Title: Pseudomonas aeruginosa Probable acyltransferase (PA2537)

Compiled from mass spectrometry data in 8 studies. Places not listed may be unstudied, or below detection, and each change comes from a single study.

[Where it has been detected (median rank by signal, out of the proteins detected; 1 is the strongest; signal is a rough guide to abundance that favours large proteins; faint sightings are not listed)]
cultured cells (Pseudomonas aeruginosa with Pseudomonas phage WCHPA-P1) [#840 of 3400 (1 study)]
cultured cells (Pseudomonas aeruginosa with Pseudomonas phage phiKZ) [#1000 of 3300 (1 study)]
cultured cells [#1200 of 3300 (7 studies, 630 to 1300)]
intracellular in epithelial cells (Pseudomonas aeruginosa with Homo sapiens) [#2100 of 4200 (1 study)]

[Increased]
Pseudomonas aeruginosa clinical isolate LESB58 grown in cation-adjusted Mueller-Hinton broth; carbenicillin (4 h) vs untreated 4 h control: 3.6× (n=4)